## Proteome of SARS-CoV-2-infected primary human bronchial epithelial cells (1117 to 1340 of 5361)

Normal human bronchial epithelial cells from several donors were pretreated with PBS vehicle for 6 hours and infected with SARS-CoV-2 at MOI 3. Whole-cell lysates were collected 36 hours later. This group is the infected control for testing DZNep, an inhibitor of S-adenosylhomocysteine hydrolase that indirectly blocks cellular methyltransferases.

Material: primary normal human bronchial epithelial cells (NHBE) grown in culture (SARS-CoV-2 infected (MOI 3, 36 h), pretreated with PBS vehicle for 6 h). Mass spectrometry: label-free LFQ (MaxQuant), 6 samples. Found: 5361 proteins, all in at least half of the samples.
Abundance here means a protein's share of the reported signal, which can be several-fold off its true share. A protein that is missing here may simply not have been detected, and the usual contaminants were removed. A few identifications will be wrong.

1117. Protein RCC2 (RCC2) [110 ppm]
1118. Arf-GAP domain and FG repeat-containing protein 1 (AGFG1) [110 ppm]
1119. Golgi resident protein GCP60 (ACBD3) [110 ppm]
1120. 26S proteasome non-ATPase regulatory subunit 4 (PSMD4) [110 ppm]
1121. Alpha-endosulfine (ENSA) [110 ppm]
1122. 28 kDa heat- and acid-stable phosphoprotein (PDAP1) [110 ppm]
1123. Enoyl-CoA hydratase, mitochondrial (ECHS1) [110 ppm]
1124. 1-phosphatidylinositol 4,5-bisphosphate phosphodiesterase beta-3 (PLCB3) [110 ppm]
1125. Putative RNA-binding protein Luc7-like 2 (LUC7L2) [110 ppm]
1126. BolA-like protein 2 (BOLA2) [110 ppm]
1127. Acylamino-acid-releasing enzyme (APEH) [110 ppm]
1128. Biliverdin reductase A (BLVRA) [110 ppm]
1129. 2,4-dienoyl-CoA reductase [(3E)-enoyl-CoA-producing], mitochondrial (DECR1) [110 ppm]
1130. Serine/threonine-protein kinase 24 (STK24) [110 ppm]
1131. Serine/arginine-rich splicing factor 4 (SRSF4) [110 ppm]
1132. Profilin-2 (PFN2) [110 ppm]
1133. RNA-binding protein FXR1 (FXR1) [110 ppm]
1134. Mitochondrial import receptor subunit TOM70 (TOMM70) [110 ppm]
1135. Lamina-associated polypeptide 2, isoforms beta/gamma (TMPO) [100 ppm]
1136. Serine/threonine-protein kinase MRCK gamma (CDC42BPG) [100 ppm]
1137. Protein FAM3C (FAM3C) [100 ppm]
1138. NADH-ubiquinone oxidoreductase 75 kDa subunit, mitochondrial (NDUFS1) [100 ppm]
1139. Ras-related protein Rab-5B (RAB5B) [100 ppm]
1140. Extended synaptotagmin-2 (ESYT2) [100 ppm]
1141. Protein LYRIC (MTDH) [100 ppm]
1142. Multifunctional procollagen lysine hydroxylase and glycosyltransferase LH3 (PLOD3) [100 ppm]
1143. Ganglioside GM2 activator (GM2A) [100 ppm]
1144. ADP/ATP translocase 3 (SLC25A6) [100 ppm]
1145. Ubiquitin-conjugating enzyme E2 K (UBE2K) [100 ppm]
1146. Vesicle-fusing ATPase (NSF) [100 ppm]
1147. Serine/threonine-protein kinase MRCK beta (CDC42BPB) [100 ppm]
1148. Nuclear pore complex protein Nup93 (NUP93) [100 ppm]
1149. Dihydropyrimidinase-related protein 3 (DPYSL3) [100 ppm]
1150. Mitochondrial-processing peptidase subunit alpha (PMPCA) [100 ppm]
1151. GDP-fucose protein O-fucosyltransferase 1 (POFUT1) [100 ppm]
1152. Nucleosome assembly protein 1-like 1 (NAP1L1) [100 ppm]
1153. Heat shock protein 75 kDa, mitochondrial (TRAP1) [100 ppm]
1154. AP-2 complex subunit alpha-2 (AP2A2) [100 ppm]
1155. D-3-phosphoglycerate dehydrogenase (PHGDH) [100 ppm]
1156. Dynamin-like GTPase OPA1, mitochondrial (OPA1) [100 ppm]
1157. Protein S100-A13 (S100A13) [100 ppm]
1158. Large ribosomal subunit protein eL33 (RPL35A) [100 ppm]
1159. Phosphatidylinositol 4-kinase type 2-alpha (PI4K2A) [100 ppm]
1160. RNA-binding protein EWS (EWSR1) [100 ppm]
1161. Cornulin (CRNN) [100 ppm]
1162. Signal recognition particle subunit SRP72 (SRP72) [100 ppm]
1163. Huntingtin-interacting protein 1-related protein (HIP1R) [100 ppm]
1164. Unconventional myosin-Vb (MYO5B) [100 ppm]
1165. Uroporphyrinogen decarboxylase (UROD) [100 ppm]
1166. Plasma membrane calcium-transporting ATPase 4 (ATP2B4) [100 ppm]
1167. V-type proton ATPase subunit E 1 (ATP6V1E1) [100 ppm]
1168. Cell cycle and apoptosis regulator protein 2 (CCAR2) [100 ppm]
1169. Protein lifeguard 3 (TMBIM1) [100 ppm]
1170. Anamorsin (CIAPIN1) [100 ppm]
1171. Prenylcysteine oxidase 1 (PCYOX1) [100 ppm]
1172. AP-3 complex subunit delta-1 (AP3D1) [100 ppm]
1173. Sec1 family domain-containing protein 1 (SCFD1) [99 ppm]
1174. RNA-binding protein Raly (RALY) [99 ppm]
1175. Tubulointerstitial nephritis antigen-like (TINAGL1) [99 ppm]
1176. DnaJ homolog subfamily C member 3 (DNAJC3) [99 ppm]
1177. U1 small nuclear ribonucleoprotein A (SNRPA) [99 ppm]
1178. Secretory carrier-associated membrane protein 2 (SCAMP2) [99 ppm]
1179. Ras-related protein Rab-18 (RAB18) [99 ppm]
1180. Serine/threonine-protein kinase MARK2 (MARK2) [99 ppm]
1181. Protein arginine N-methyltransferase 1 (PRMT1) [99 ppm]
1182. Isocitrate dehydrogenase [NAD] subunit beta, mitochondrial (IDH3B) [99 ppm]
1183. Small nuclear ribonucleoprotein Sm D2 (SNRPD2) [99 ppm]
1184. Crk-like protein (CRKL) [98 ppm]
1185. Torsin-1A-interacting protein 2 (TOR1AIP2) [98 ppm]
1186. Delta-1-pyrroline-5-carboxylate dehydrogenase, mitochondrial (ALDH4A1) [98 ppm]
1187. Nucleolar protein 56 (NOP56) [98 ppm]
1188. Argininosuccinate synthase (ASS1) [98 ppm]
1189. Sorting nexin-12 (SNX12) [98 ppm]
1190. 26S proteasome non-ATPase regulatory subunit 12 (PSMD12) [98 ppm]
1191. Lysosome-associated membrane glycoprotein 2 (LAMP2) [98 ppm]
1192. Zinc finger CCCH-type antiviral protein 1 (ZC3HAV1) [98 ppm]
1193. Solute carrier family 25 member 3 (SLC25A3) [98 ppm]
1194. GMP synthase [glutamine-hydrolyzing] (GMPS) [98 ppm]
1195. Large ribosomal subunit protein eL18 (RPL18) [98 ppm]
1196. Dolichyl-diphosphooligosaccharide--protein glycosyltransferase subunit STT3A (STT3A) [98 ppm]
1197. ATP-binding cassette sub-family F member 1 (ABCF1) [97 ppm]
1198. TATA-binding protein-associated factor 2N (TAF15) [97 ppm]
1199. Ubiquitin-conjugating enzyme E2 variant 1 (UBE2V1) [97 ppm]
1200. Cytoplasmic dynein 1 light intermediate chain 1 (DYNC1LI1) [97 ppm]
1201. 26S proteasome non-ATPase regulatory subunit 9 (PSMD9) [97 ppm]
1202. COP9 signalosome complex subunit 4 (COPS4) [97 ppm]
1203. Uridine 5'-monophosphate synthase (UMPS) [97 ppm]
1204. Rap1 GTPase-activating protein 1 (RAP1GAP) [97 ppm]
1205. Ras GTPase-activating protein 1 (RASA1) [97 ppm]
1206. Methionine adenosyltransferase 2 subunit beta (MAT2B) [97 ppm]
1207. COP9 signalosome complex subunit 2 (COPS2) [97 ppm]
1208. TBC1 domain family member 2A (TBC1D2) [97 ppm]
1209. SPATS2-like protein (SPATS2L) [97 ppm]
1210. N-alpha-acetyltransferase 50 (NAA50) [97 ppm]
1211. Isocitrate dehydrogenase [NADP], mitochondrial (IDH2) [96 ppm]
1212. Ribose-phosphate pyrophosphokinase 2 (PRPS2) [96 ppm]
1213. Transformer-2 protein homolog beta (TRA2B) [96 ppm]
1214. NADP-dependent malic enzyme (ME1) [96 ppm]
1215. Glyoxalase domain-containing protein 4 (GLOD4) [96 ppm]
1216. NPC intracellular cholesterol transporter 1 (NPC1) [96 ppm]
1217. Eukaryotic translation initiation factor 2A (EIF2A) [96 ppm]
1218. Dipeptidyl peptidase 9 (DPP9) [96 ppm]
1219. SUN domain-containing protein 2 (SUN2) [96 ppm]
1220. Mitochondrial antiviral-signaling protein (MAVS) [96 ppm]
1221. Multiple coagulation factor deficiency protein 2 (MCFD2) [95 ppm]
1222. Golgin subfamily A member 4 (GOLGA4) [95 ppm]
1223. Poly(U)-binding-splicing factor PUF60 (PUF60) [95 ppm]
1224. Glycylpeptide N-tetradecanoyltransferase 1 (NMT1) [95 ppm]
1225. Cordon-bleu protein-like 1 (COBLL1) [95 ppm]
1226. Proteasome adapter and scaffold protein ECM29 (ECPAS) [95 ppm]
1227. Actin-related protein 2/3 complex subunit 5-like protein (ARPC5L) [95 ppm]
1228. Peptidyl-prolyl cis-trans isomerase FKBP10 (FKBP10) [95 ppm]
1229. Glutathione S-transferase kappa 1 (GSTK1) [95 ppm]
1230. Golgi reassembly-stacking protein 2 (GORASP2) [94 ppm]
1231. Apoptotic chromatin condensation inducer in the nucleus (ACIN1) [94 ppm]
1232. Bleomycin hydrolase (BLMH) [94 ppm]
1233. Homer protein homolog 3 (HOMER3) [94 ppm]
1234. Programmed cell death protein 6 (PDCD6) [94 ppm]
1235. Pre-mRNA-processing factor 19 (PRPF19) [94 ppm]
1236. Sodium- and chloride-dependent neutral and basic amino acid transporter B(0+) (SLC6A14) [94 ppm]
1237. Geranylgeranyl transferase type-2 subunit alpha (RABGGTA) [93 ppm]
1238. 14 kDa phosphohistidine phosphatase (PHPT1) [93 ppm]
1239. Protein POF1B (POF1B) [93 ppm]
1240. Signal peptidase complex subunit 2 (SPCS2) [93 ppm]
1241. Galectin-3-binding protein (LGALS3BP) [93 ppm]
1242. Cytochrome c oxidase subunit 5A, mitochondrial (COX5A) [93 ppm]
1243. Stomatin (STOM) [92 ppm]
1244. GTP:AMP phosphotransferase AK3, mitochondrial (AK3) [92 ppm]
1245. Serine/threonine-protein phosphatase 4 regulatory subunit 1 (PPP4R1) [92 ppm]
1246. Protein NipSnap homolog 1 (NIPSNAP1) [92 ppm]
1247. Oxygen-dependent coproporphyrinogen-III oxidase, mitochondrial (CPOX) [92 ppm]
1248. Sideroflexin-1 (SFXN1) [92 ppm]
1249. Ras-related protein Rab-5A (RAB5A) [91 ppm]
1250. Acylglycerol kinase, mitochondrial (AGK) [91 ppm]
1251. LRP chaperone MESD (MESD) [91 ppm]
1252. Protein mono-ADP-ribosyltransferase PARP4 (PARP4) [90 ppm]
1253. Peptidyl-prolyl cis-trans isomerase FKBP9 (FKBP9) [90 ppm]
1254. Centrosomal protein of 170 kDa (CEP170) [90 ppm]
1255. N-acylneuraminate cytidylyltransferase (CMAS) [90 ppm]
1256. Oxysterol-binding protein 1 (OSBP) [90 ppm]
1257. Poly [ADP-ribose] polymerase 1 (PARP1) [90 ppm]
1258. ATPase inhibitor, mitochondrial (ATP5IF1) [90 ppm]
1259. Ras suppressor protein 1 (RSU1) [90 ppm]
1260. SH3 and PX domain-containing protein 2B (SH3PXD2B) [89 ppm]
1261. Signal recognition particle subunit SRP68 (SRP68) [89 ppm]
1262. Nuclear pore complex protein Nup98-Nup96 (NUP98) [89 ppm]
1263. Septin-10 (SEPTIN10) [89 ppm]
1264. ATPase GET3 (GET3) [89 ppm]
1265. SAFB-like transcription modulator (SLTM) [89 ppm]
1266. Agrin (AGRN) [89 ppm]
1267. GrpE protein homolog 1, mitochondrial (GRPEL1) [89 ppm]
1268. Acyl-coenzyme A thioesterase 9, mitochondrial (ACOT9) [89 ppm]
1269. UBX domain-containing protein 1 (UBXN1) [89 ppm]
1270. Cell division cycle and apoptosis regulator protein 1 (CCAR1) [88 ppm]
1271. Polypyrimidine tract-binding protein 3 (PTBP3) [88 ppm]
1272. Endophilin-B2 (SH3GLB2) [88 ppm]
1273. Guanylate kinase (GUK1) [88 ppm]
1274. Coiled-coil domain-containing protein 124 (CCDC124) [88 ppm]
1275. Membrane-associated progesterone receptor component 1 (PGRMC1) [87 ppm]
1276. High mobility group protein HMGI-C (HMGA2) [87 ppm]
1277. Lysosomal alpha-mannosidase (MAN2B1) [87 ppm]
1278. Bifunctional 3'-phosphoadenosine 5'-phosphosulfate synthase 1 (PAPSS1) [87 ppm]
1279. Protein canopy homolog 2 (CNPY2) [87 ppm]
1280. Double-stranded RNA-binding protein Staufen homolog 1 (STAU1) [87 ppm]
1281. Mitochondrial import receptor subunit TOM40 homolog (TOMM40) [86 ppm]
1282. Host cell factor 1 (HCFC1) [86 ppm]
1283. A-kinase anchor protein 13 (AKAP13) [86 ppm]
1284. Protein CutA (CUTA) [86 ppm]
1285. PRKC apoptosis WT1 regulator protein (PAWR) [86 ppm]
1286. Urokinase plasminogen activator surface receptor (PLAUR) [86 ppm]
1287. Pyruvate dehydrogenase E1 component subunit alpha, somatic form, mitochondrial (PDHA1) [86 ppm]
1288. Peroxisomal acyl-coenzyme A oxidase 1 (ACOX1) [85 ppm]
1289. Scaffold protein ILK (ILK) [85 ppm]
1290. Transcription factor BTF3 homolog 4 (BTF3L4) [85 ppm]
1291. Gamma-interferon-inducible protein 16 (IFI16) [85 ppm]
1292. CD99 antigen (CD99) [85 ppm]
1293. Phosphatidylinositol transfer protein alpha isoform (PITPNA) [85 ppm]
1294. CCR4-NOT transcription complex subunit 9 (CNOT9) [85 ppm]
1295. E3 ubiquitin-protein ligase HECTD1 (HECTD1) [85 ppm]
1296. Protein RER1 (RER1) [85 ppm]
1297. Heterogeneous nuclear ribonucleoprotein H2 (HNRNPH2) [85 ppm]
1298. Inverted formin-2 (INF2) [85 ppm]
1299. Nardilysin (NRDC) [85 ppm]
1300. Phosphatidylinositol transfer protein beta isoform (PITPNB) [85 ppm]
1301. Protein transport protein Sec24C (SEC24C) [85 ppm]
1302. Reticulon-3 (RTN3) [84 ppm]
1303. UDP-glucose 4-epimerase (GALE) [84 ppm]
1304. Endophilin-A2 (SH3GL1) [84 ppm]
1305. Protein FAM98A (FAM98A) [84 ppm]
1306. Cytochrome c (CYCS) [84 ppm]
1307. BOS complex subunit NCLN (NCLN) [84 ppm]
1308. Succinate--CoA ligase [ADP/GDP-forming] subunit alpha, mitochondrial (SUCLG1) [84 ppm]
1309. Large ribosomal subunit protein eL34 (RPL34) [84 ppm]
1310. RNA-binding protein 25 (RBM25) [83 ppm]
1311. Aspartyl aminopeptidase (DNPEP) [83 ppm]
1312. Methylosome protein WDR77 (WDR77) [83 ppm]
1313. Cytoplasmic aconitate hydratase (ACO1) [83 ppm]
1314. Non-histone chromosomal protein HMG-17 (HMGN2/HMGN3) [83 ppm]
1315. Glycogen debranching enzyme (AGL) [83 ppm]
1316. Protein transport protein Sec23B (SEC23B) [83 ppm]
1317. TIP41-like protein (TIPRL) [83 ppm]
1318. Non-selective voltage-gated ion channel VDAC3 (VDAC3) [83 ppm]
1319. GTPase-activating protein and VPS9 domain-containing protein 1 (GAPVD1) [82 ppm]
1320. PEST proteolytic signal-containing nuclear protein (PCNP) [82 ppm]
1321. Prefoldin subunit 5 (PFDN5) [82 ppm]
1322. Target of Myb1 membrane trafficking protein (TOM1) [82 ppm]
1323. Apoptosis-associated speck-like protein containing a CARD (PYCARD) [82 ppm]
1324. Mannose-1-phosphate guanylyltransferase regulatory subunit alpha (GMPPA) [82 ppm]
1325. Vesicle-trafficking protein SEC22b (SEC22B) [82 ppm]
1326. RNA-binding protein FUS (FUS) [81 ppm]
1327. Nesprin-2 (SYNE2) [81 ppm]
1328. Reticulocalbin-2 (RCN2) [81 ppm]
1329. Ubiquitin-like protein NEDD8 (NEDD8) [81 ppm]
1330. Lactadherin (MFGE8) [81 ppm]
1331. Transferrin receptor protein 1 (TFRC) [81 ppm]
1332. Exosome complex exonuclease RRP44 (DIS3) [81 ppm]
1333. ADP-sugar pyrophosphatase (NUDT5) [81 ppm]
1334. COP9 signalosome complex subunit 6 (COPS6) [81 ppm]
1335. Mitogen-activated protein kinase 14 (MAPK14) [81 ppm]
1336. Fermitin family homolog 1 (FERMT1) [81 ppm]
1337. Splicing factor 1 (SF1) [81 ppm]
1338. Golgin subfamily A member 2 (GOLGA2) [80 ppm]
1339. Serrate RNA effector molecule homolog (SRRT) [80 ppm]
1340. Golgi apparatus protein 1 (GLG1) [79 ppm]